Mus musculus Carbohydrate sulfotransferase 4 (Chst4) [Q9R1I1]

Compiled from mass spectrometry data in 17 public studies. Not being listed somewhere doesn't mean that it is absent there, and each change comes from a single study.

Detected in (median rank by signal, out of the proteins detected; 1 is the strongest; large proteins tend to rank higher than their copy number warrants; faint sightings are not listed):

- colon [#1800 of 7500 (5 studies, 1600 to 4600)]
- colon epithelium (Mus musculus with Citrobacter rodentium) [#1900 of 6300 (1 study)]
- intestinal epithelial cells [#2100 of 7300 (1 study)]
- large intestine [#2200 of 7300 (1 study)]
- intestinal crypts [#2000 of 4100 (1 study)]
- colon epithelial cells [#2400 of 5800 (4 studies, 2100 to 3900)]
- small intestine epithelium [#2300 of 4900 (1 study)]
- proximal colon [#2600 of 5900 (1 study)]
- distal colon [#2900 of 6000 (1 study)]

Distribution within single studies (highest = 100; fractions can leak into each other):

- large intestine 100

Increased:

- wild-type C. rodentium-attached cells (6 dpi) vs uninfected — EpCAM+ colonic epithelial cells sorted from distal colon of C57BL/6 mice — 2.7x (n=3)
- CRM12 C. rodentium-attached cells (6 dpi) vs uninfected — EpCAM+ colonic epithelial cells sorted from distal colon of C57BL/6 mice — 2.6x (n=3)
- differentiated (Wnt inhibition, IWP-2) vs crypt-like (Wnt stimulation, CHIR99021) — mini-gut organoids grown in Matrigel from mouse Lgr5+ intestinal stem cells — quantified only in Differentiated (n=3)